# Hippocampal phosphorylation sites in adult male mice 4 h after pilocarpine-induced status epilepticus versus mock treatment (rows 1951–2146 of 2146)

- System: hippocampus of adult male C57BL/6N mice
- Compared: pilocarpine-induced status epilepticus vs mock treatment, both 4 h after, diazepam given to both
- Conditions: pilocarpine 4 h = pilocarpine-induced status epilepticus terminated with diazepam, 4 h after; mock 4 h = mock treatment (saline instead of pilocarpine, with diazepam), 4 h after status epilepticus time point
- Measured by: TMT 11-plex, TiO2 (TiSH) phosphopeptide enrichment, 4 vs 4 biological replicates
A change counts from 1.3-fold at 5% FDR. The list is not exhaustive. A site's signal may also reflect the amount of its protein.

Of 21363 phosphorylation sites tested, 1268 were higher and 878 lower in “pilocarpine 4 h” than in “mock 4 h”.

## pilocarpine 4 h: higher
- Sqstm1 T272, Sequestosome-1 [Q64337]  1.4x, 4/4 agree
- Nbea S2114, Neurobeachin [Q9EPN1]  1.4x, 4/4 agree
- Kcnj10 S345, ATP-sensitive inward rectifier potassium channel 10 [Q9JM63]  1.4x, 4/4 agree
- Tbc1d5 T576, TBC1 domain family member 5 [Q80XQ2]  1.4x, 4/4 agree
- Map1a S114, Microtubule-associated protein 1A [Q9QYR6]  1.4x, 4/4 agree
- Dlgap4 S620, Disks large-associated protein 4 [B1AZP2]  1.4x, 4/4 agree
- Ampd2 S96, AMP deaminase 2 [Q9DBT5]  1.4x, 4/4 agree
- Dock10 S1451, Dedicator of cytokinesis protein 10 [Q8BZN6]  1.3x, 4/4 agree
- Sipa1l2 S2, Signal-induced proliferation-associated 1-like protein 2 [Q80TE4]  1.3x, 4/4 agree
- Shank3 S375, SH3 and multiple ankyrin repeat domains protein 3 [Q4ACU6]  1.3x, 4/4 agree
- Ube3a S739, Ubiquitin-protein ligase E3A [O08759]  1.3x, 4/4 agree
- Edc3 S131, Enhancer of mRNA-decapping protein 3 [Q8K2D3]  1.3x, 4/4 agree
- Fam171a1 S422, Family with sequence similarity 171, member A1 [A2ATK9]  1.3x, 4/4 agree
- Ndrg1 T346, Protein NDRG1 [Q62433]  1.3x, 4/4 agree
- Pakap S70, Paralemmin-2 [O54931]  1.3x, 4/4 agree
- Ubqln2 S25, Ubiquilin-2 [Q9QZM0]  1.3x, 4/4 agree
- Tbc1d5 S582, TBC1 domain family member 5 [Q80XQ2]  1.3x, 4/4 agree
- Nufip2 S626, FMR1-interacting protein NUFIP2 [Q5F2E7]  1.3x, 4/4 agree
- Trpv2 S15, Transient receptor potential cation channel subfamily V member 2 [Q9WTR1]  1.3x, 4/4 agree
- Rbm15 S709, RNA-binding protein 15 [Q0VBL3]  1.3x, 4/4 agree
- Arhgap39 S362, Rho GTPase-activating protein 39 [P59281]  1.3x, 4/4 agree
- Nipbl S350, Nipped-B-like protein [Q6KCD5]  1.3x, 4/4 agree
- Fam8a1 S27, Family with sequence similarity 8, member A1 [Q3URQ4]  1.3x, 4/4 agree
- Sec16a S2086, Protein transport protein Sec16A [E9QAT4]  1.3x, 4/4 agree
- Shank2 S729, SH3 and multiple ankyrin repeat domains protein 2 [Q80Z38]  1.3x, 4/4 agree
- Lsm11 T250, U7 snRNA-associated Sm-like protein LSm11 [Q8BUV6]  1.3x, 4/4 agree
- Vcp S770, Transitional endoplasmic reticulum ATPase [Q01853]  1.3x, 4/4 agree
- Dlgap1 S509, Disks large-associated protein 1 [Q9D415]  1.3x, 4/4 agree
- Tacc1 S376, Transforming acidic coiled-coil-containing protein 1 [Q6Y685]  1.3x, 4/4 agree
- Wasf1 T169, Actin-binding protein WASF1 [Q8R5H6]  1.3x, 4/4 agree
- Arhgef12 S190, Rho guanine nucleotide exchange factor 12 [Q8R4H2]  1.3x, 4/4 agree
- Srsf6 S276 and/or S278 and/or S280, Serine/arginine-rich splicing factor 6 [Q3TWW8]  1.3x, 4/4 agree
- Pcm1 S1432, Pericentriolar material 1 protein [Q9R0L6]  1.3x, 4/4 agree
- Rnf167 T288, E3 ubiquitin-protein ligase RNF167 [Q91XF4]  1.3x, 4/4 agree
- Nktr S764, NK-tumor recognition protein [P30415]  1.3x, 4/4 agree
- Pcyt1a S347, Choline-phosphate cytidylyltransferase A [P49586]  1.3x, 4/4 agree
- Prrc2b S555, Protein PRRC2B [Q7TPM1]  1.3x, 4/4 agree
- Atp2b1 S17, Plasma membrane calcium-transporting ATPase 1 [G5E829]  1.3x, 4/4 agree
- Prrc2c T358, Protein PRRC2C [Q3TLH4]  1.3x, 4/4 agree
- Eif3d S161, Eukaryotic translation initiation factor 3 subunit D [O70194]  1.3x, 4/4 agree
- Limch1 S192, LIM and calponin homology domains-containing protein 1 [Q3UH68]  1.3x, 4/4 agree
- Ushbp1 S231, Usher syndrome type-1C protein-binding protein 1 [Q8R370]  1.3x, 4/4 agree
- Rap1gap2 S525, Rap1 GTPase-activating protein 2 [Q5SVL6]  1.3x, 4/4 agree
- Mbp S192, Myelin basic protein [P04370]  1.3x, 4/4 agree
- Spag7 S158, Sperm-associated antigen 7 [Q7TNE3]  1.3x, 4/4 agree
- Shank3 S394, SH3 and multiple ankyrin repeat domains protein 3 [Q4ACU6]  1.3x, 4/4 agree
- Cbx3 S97, Chromobox protein homolog 3 [P23198]  1.3x, 4/4 agree
- Arfgef3 S1736, Brefeldin A-inhibited guanine nucleotide-exchange protein 3 [Q3UGY8]  1.3x, 4/4 agree
- Atrx S1979, Transcriptional regulator ATRX [Q61687]  1.3x, 4/4 agree
- Hnrnpul2 S166, Heterogeneous nuclear ribonucleoprotein U-like protein 2 [Q00PI9]  1.3x, 4/4 agree
- Lmo7 S488, LIM domain only 7 [E9PYF4]  1.3x, 4/4 agree
- Cbx3 S99, Chromobox protein homolog 3 [P23198]  1.3x, 4/4 agree
- Rundc3a S232, RUN domain-containing protein 3A [O08576]  1.3x, 4/4 agree
- Akap5 T266, A-kinase anchor protein 5 [D3YVF0]  1.3x, 4/4 agree
- Ube2o S893, (E3-independent) E2 ubiquitin-conjugating enzyme UBE2O [Q6ZPJ3]  1.3x, 4/4 agree
- Srrm2 S2642, Serine/arginine repetitive matrix protein 2 [Q8BTI8]  1.3x, 4/4 agree
- Cnp S9, 2',3'-cyclic-nucleotide 3'-phosphodiesterase [P16330]  1.3x, 4/4 agree
- Synpo S839, Synaptopodin [Q8CC35]  1.3x, 4/4 agree
- Tnks1bp1 S220, 182 kDa tankyrase-1-binding protein [P58871]  1.3x, 4/4 agree
- Cdk11b S113, Cyclin-dependent kinase 11B [P24788]  1.3x, 4/4 agree
- Prkcg S690, Protein kinase C gamma type [P63318]  1.3x, 4/4 agree
- Trim28 S471, Transcription intermediary factor 1-beta [Q62318]  1.3x, 4/4 agree
- Map1a S2637, Microtubule-associated protein 1A [Q9QYR6]  1.3x, 4/4 agree
- Fbxo38 S798, F-box only protein 38 [Q8BMI0]  1.3x, 4/4 agree
- Camk2b T366, Calcium/calmodulin-dependent protein kinase type II subunit beta [P28652]  1.3x, 4/4 agree
- Dmwd S550, Dystrophia myotonica WD repeat-containing protein [Q08274]  1.3x, 4/4 agree
- Rrp9 S475, U3 small nucleolar RNA-interacting protein 2 [Q91WM3]  1.3x, 4/4 agree
- Sec23ip S737, SEC23-interacting protein [Q6NZC7]  1.3x, 4/4 agree
- Atp2b2 S319, Calcium-transporting ATPase [Q9R0K7]  1.3x, 4/4 agree
- Rbm12b2 S555, RNA-binding protein 12B-B [Q66JV4]  1.3x, 4/4 agree
- Tp53bp1 S1427, TP53-binding protein 1 [P70399]  1.3x, 4/4 agree
- Ppm1h T111, Protein phosphatase 1H [Q3UYC0]  1.3x, 4/4 agree
- Map1a S852, Microtubule-associated protein 1A [Q9QYR6]  1.3x, 4/4 agree
- Brd8 S617, Bromodomain-containing protein 8 [Q8R3B7]  1.3x, 4/4 agree
- Rtf1 S82, RNA polymerase-associated protein RTF1 homolog [A2AQ19]  1.3x, 4/4 agree
- Nsf S298, Vesicle-fusing ATPase [P46460]  1.3x, 4/4 agree
- Dlgap2 T815, Disks large-associated protein 2 [Q8BJ42]  1.3x, 4/4 agree
- Pag1 S52, Phosphoprotein associated with glycosphingolipid-enriched microdomains 1 [Q3U1F9]  1.3x, 4/4 agree
- Sin3b S680, Paired amphipathic helix protein Sin3b [Q62141]  1.3x, 4/4 agree
- Kiaa1671 T188, Uncharacterized protein KIAA1671 [Q8BRV5]  1.3x, 4/4 agree
- Sirpa S408, Tyrosine-protein phosphatase non-receptor type substrate 1 [P97797]  1.3x, 4/4 agree
- Camk2b S367, Calcium/calmodulin-dependent protein kinase type II subunit beta [P28652]  1.3x, 4/4 agree
- Lmnb2 T421, Lamin-B2 [P21619]  1.3x, 4/4 agree
- Basp1 S131, Brain acid soluble protein 1 [Q91XV3]  1.3x, 4/4 agree
- Fam8a1 S31, Family with sequence similarity 8, member A1 [Q3URQ4]  1.3x, 4/4 agree
- Dync1li1 T515, Cytoplasmic dynein 1 light intermediate chain 1 [Q8R1Q8]  1.3x, 4/4 agree
- Rsf1 S1281, Remodeling and spacing factor 1 [E9PWW9]  1.3x, 4/4 agree
- Ppp1r9a S190, Neurabin-1 [H3BJD6]  1.3x, 4/4 agree
- Tp53bp2 S410, Apoptosis-stimulating of p53 protein 2 [Q8CG79]  1.3x, 4/4 agree
- Ncf2 S332, Neutrophil cytosol factor 2 [O70145]  1.3x, 4/4 agree
- Dlgap4 S410, Disks large-associated protein 4 [B1AZP2]  1.3x, 4/4 agree
- Per2 S971, Period circadian protein homolog 2 [O54943]  1.3x, 4/4 agree
- Nptn T380, Neuroplastin [P97300]  1.3x, 4/4 agree
- Apba1 S391, Amyloid-beta A4 precursor protein-binding family A member 1 [B2RUJ5]  1.3x, 4/4 agree
- Wdtc1 S511, WD and tetratricopeptide repeats protein 1 [Q80ZK9]  1.3x, 4/4 agree
- Rltpr S1193, Leucine-rich repeat-containing protein 16C [S0DHL8]  1.3x, 4/4 agree
- Lppr5 S302, Lipid phosphate phosphatase-related protein type 5 [A0A5F8MPS1]  1.3x, 4/4 agree
- Ddx3y S409, ATP-dependent RNA helicase DDX3Y [Q62095]  1.3x, 4/4 agree
- Pitpnm2 S287, Membrane-associated phosphatidylinositol transfer protein 2 [Q6ZPQ6]  1.3x, 4/4 agree
- Bsn T2048, Protein bassoon [O88737]  1.3x, 4/4 agree
- Lnpk S348, Endoplasmic reticulum junction formation protein lunapark [Q7TQ95]  1.3x, 4/4 agree
- Arhgef12 S1170, Rho guanine nucleotide exchange factor 12 [Q8R4H2]  1.3x, 4/4 agree
- Rai1 S1332, Retinoic acid-induced protein 1 [Q61818]  1.3x, 4/4 agree
- Ppp1r12a S479, Protein phosphatase 1 regulatory subunit 12A [Q9DBR7]  1.3x, 4/4 agree
- Mapk8ip3 T368, C-Jun-amino-terminal kinase-interacting protein 3 [Q9ESN9]  1.3x, 4/4 agree
- Ranbp3 S146, Ran-binding protein 3 [Q9CT10]  1.3x, 4/4 agree
- Trps1 S216, Zinc finger transcription factor Trps1 [Q925H1]  1.3x, 4/4 agree
- Lmna S390, Prelamin-A/C [P48678]  1.3x, 4/4 agree
- Akap5 S270, A-kinase anchor protein 5 [D3YVF0]  1.3x, 4/4 agree
- Hcn2 S818, Potassium/sodium hyperpolarization-activated cyclic nucleotide-gated channel 2 [O88703]  1.3x, 4/4 agree
- Arhgap35 Y1087, Rho GTPase-activating protein 35 [Q91YM2]  1.3x, 4/4 agree
- Spag9 S272, C-Jun-amino-terminal kinase-interacting protein 4 [Q58A65]  1.3x, 4/4 agree
- Prrc2c S904, Protein PRRC2C [Q3TLH4]  1.3x, 4/4 agree
- Srcin1 S353, SRC kinase signaling inhibitor 1 [Q9QWI6]  1.3x, 4/4 agree
- Dmap1 S455, DNA methyltransferase 1-associated protein 1 [Q9JI44]  1.3x, 4/4 agree
- Spag9 S332, C-Jun-amino-terminal kinase-interacting protein 4 [Q58A65]  1.3x, 4/4 agree
- Stk11 T32, Serine/threonine-protein kinase STK11 [Q9WTK7]  1.3x, 4/4 agree
- Syne1 S7853, Nesprin-1 [Q6ZWR6]  1.3x, 4/4 agree
- Irs2 T524, Insulin receptor substrate 2 [P81122]  1.3x, 4/4 agree
- Cadm3 T376, Cell adhesion molecule 3 [Q99N28]  1.3x, 4/4 agree
- Plekhg3 S1129, Pleckstrin homology domain-containing family G member 3 [Q4VAC9]  1.3x, 4/4 agree
- Tut1 S655, Speckle targeted PIP5K1A-regulated poly(A) polymerase [Q8R3F9]  1.3x, 4/4 agree
- Arhgef17 S728, Rho guanine nucleotide exchange factor 17 [Q80U35]  1.3x, 4/4 agree
- Tex2 S536, Testis-expressed protein 2 [Q6ZPJ0]  1.3x, 4/4 agree
- Slc4a4 S233, Anion exchange protein [O88343]  1.3x, 4/4 agree
- Rab11fip5 S640, Rab11 family-interacting protein 5 [Q8R361]  1.3x, 4/4 agree
- Nisch S1031, Nischarin [Q80TM9]  1.3x, 4/4 agree
- Amer2 S266, APC membrane recruitment protein 2 [Q8CCJ4]  1.3x, 4/4 agree
- Lmnb1 S17, Lamin-B1 [P14733]  1.3x, 4/4 agree
- Slc9a7 S694, Sodium/hydrogen exchanger 7 [Q8BLV3]  1.3x, 4/4 agree
- Smarcc2 S286, SWI/SNF complex subunit SMARCC2 [Q6PDG5]  1.3x, 4/4 agree
- Utp15 S517, U3 small nucleolar RNA-associated protein 15 homolog [Q8C7V3]  1.3x, 4/4 agree
- Ppp1r12a S478, Protein phosphatase 1 regulatory subunit 12A [Q9DBR7]  1.3x, 4/4 agree
- Map1a S1993, Microtubule-associated protein 1A [Q9QYR6]  1.3x, 4/4 agree
- Lmo7 S486, LIM domain only 7 [E9PYF4]  1.3x, 4/4 agree
- Ankle2 S789, Ankyrin repeat and LEM domain-containing protein 2 [Q6P1H6]  1.3x, 4/4 agree
- Sgip1 S78, SH3-containing GRB2-like protein 3-interacting protein 1 [Q8VD37]  1.3x, 4/4 agree
- Cic S1098, Protein capicua homolog [Q924A2]  1.3x, 4/4 agree
- Cops3 S410, COP9 signalosome complex subunit 3 [O88543]  1.3x, 4/4 agree
- Mpp2 S312, MAGUK p55 subfamily member 2 [Q9WV34]  1.3x, 4/4 agree
- Dbn1 T429, Drebrin [Q9QXS6]  1.3x, 4/4 agree
- Pakap S936, A-kinase anchor protein 2 [O54931]  1.3x, 4/4 agree
- Srrm2 S1515, Serine/arginine repetitive matrix protein 2 [Q8BTI8]  1.3x, 4/4 agree
- Arhgef12 S1327, Rho guanine nucleotide exchange factor 12 [Q8R4H2]  1.3x, 4/4 agree
- Ahctf1 T1933, Protein ELYS [Q8CJF7]  1.3x, 4/4 agree
- Arhgef12 S824, Rho guanine nucleotide exchange factor 12 [Q8R4H2]  1.3x, 4/4 agree
- Atxn2l S109, Ataxin-2-like protein [Q7TQH0]  1.3x, 4/4 agree
- Slc4a4 S256, Anion exchange protein [O88343]  1.3x, 4/4 agree
- Irs2 S635, Insulin receptor substrate 2 [P81122]  1.3x, 4/4 agree
- Arhgap23 S423, Rho GTPase-activating protein 23 [Q69ZH9]  1.3x, 4/4 agree
- Dlgap3 S428, Disks large-associated protein 3 [Q6PFD5]  1.3x, 4/4 agree
- Caprin1 S304, Caprin-1 [Q60865]  1.3x, 4/4 agree
- Rilpl1 S7, RILP-like protein 1 [Q9JJC6]  1.3x, 4/4 agree
- Arhgap12 S163, Rho GTPase-activating protein 12 [Q8C0D4]  1.3x, 4/4 agree
- Kcnj6 T399, G protein-activated inward rectifier potassium channel 2 [P48542]  1.3x, 4/4 agree
- Map1a S1200, Microtubule-associated protein 1A [Q9QYR6]  1.3x, 4/4 agree
- Gpatch8 S1013, G patch domain-containing protein 8 [A2A6A1]  1.3x, 4/4 agree
- Utrn S1405, Utrophin [E9Q6R7]  1.3x, 4/4 agree
- Mapt S477, Microtubule-associated protein [P10637]  1.3x, 4/4 agree
- Rab3gap2 S42, Rab3 GTPase-activating protein non-catalytic subunit [Q8BMG7]  1.3x, 4/4 agree
- Fyn S25, Tyrosine-protein kinase Fyn [P39688]  1.3x, 4/4 agree
- Matr3 S195, Matrin-3 [Q8K310]  1.3x, 4/4 agree
- Stx1b S239, Syntaxin-1B [P61264]  1.3x, 4/4 agree
- Cast S219, Calpastatin [P51125]  1.3x, 4/4 agree
- Synpo T879, Synaptopodin [Q8CC35]  1.3x, 4/4 agree
- Plec S2369, Plectin [Q9QXS1]  1.3x, 4/4 agree
- Dennd4a S1053, DENN domain containing 4A [E9Q8V6]  1.3x, 4/4 agree
- Pitpnm2 T282, Membrane-associated phosphatidylinositol transfer protein 2 [Q6ZPQ6]  1.3x, 4/4 agree
- Sgsm1 S633, Small G protein signaling modulator 1 [Q8BPQ7]  1.3x, 4/4 agree
- Trappc8 S1172, Trafficking protein particle complex 8 [A0A286YCX6]  1.3x, 4/4 agree
- Ptges3 S85, Prostaglandin E synthase 3 [Q9R0Q7]  1.3x, 4/4 agree
- Kif3a S38, Kinesin-like protein [P28741]  1.3x, 4/4 agree
- Brd7 S279, Bromodomain-containing protein 7 [O88665]  1.3x, 4/4 agree
- Srrm2 S2224, Serine/arginine repetitive matrix protein 2 [Q8BTI8]  1.3x, 4/4 agree
- H1-0 S49, Histone H1.0 [P10922]  1.3x, 4/4 agree
- Cpsf6 T407, Cleavage and polyadenylation specificity factor subunit 6 [Q6NVF9]  1.3x, 4/4 agree
- Wiz S1029, Protein Wiz [O88286]  1.3x, 4/4 agree
- Dbn1 T394, Drebrin [Q9QXS6]  1.3x, 4/4 agree
- Chd2 S1373, Chromodomain-helicase-DNA-binding protein 2 [E9PZM4]  1.3x, 4/4 agree
- Cpeb4 S97, Cytoplasmic polyadenylation element-binding protein 4 [Q7TN98]  1.3x, 4/4 agree
- Mybbp1a S1164, Myb-binding protein 1A [Q7TPV4]  1.3x, 4/4 agree
- Dnm1 S512, Dynamin-1 [P39053]  1.3x, 4/4 agree
- Prrc2b S226, Protein PRRC2B [Q7TPM1]  1.3x, 4/4 agree
- Larp1 S1023, La-related protein 1 [Q6ZQ58]  1.3x, 4/4 agree
- Eif3j1 T112, Eukaryotic translation initiation factor 3 subunit J-A [Q3UGC7]  1.3x, 4/4 agree
- Ckb S6, Creatine kinase B-type [Q04447]  1.3x, 4/4 agree
- Mag S597, Myelin-associated glycoprotein [P20917]  1.3x, 4/4 agree
- Lrrc7 S708, Leucine-rich repeat-containing protein 7 [Q80TE7]  1.3x, 4/4 agree
- Nop2 S59, 28S rRNA (cytosine-C(5))-methyltransferase [Q922K7]  1.3x, 4/4 agree
- Eif2ak3 S711, Eukaryotic translation initiation factor 2-alpha kinase 3 [Q9Z2B5]  1.3x, 4/4 agree
- Mta3 T429, Metastasis-associated protein MTA3 [Q924K8]  1.3x, 4/4 agree
- Map4 S617, Microtubule-associated protein 4 [P27546]  1.3x, 4/4 agree
- Nudt5 S6, ADP-sugar pyrophosphatase [Q9JKX6]  1.3x, 4/4 agree
- Msh6 S63, DNA mismatch repair protein Msh6 [P54276]  1.3x, 4/4 agree
- Sptbn2 S1305, Spectrin beta chain [Q68FG2]  1.3x, 4/4 agree
- Polr3c S204, DNA-directed RNA polymerase III subunit RPC3 [Q9D483]  1.3x, 4/4 agree